## Glycine max Protein FATTY ACID EXPORT 3, chloroplastic (LOC100808049)

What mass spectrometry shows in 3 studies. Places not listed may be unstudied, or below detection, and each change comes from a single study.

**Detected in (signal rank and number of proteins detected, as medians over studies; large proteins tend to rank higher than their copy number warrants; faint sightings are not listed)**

* leaf [#1000 of 1900 (1 study)]
* radicle [#1400 of 3100 (1 study)]
* root [#2600 of 5500 (1 study)]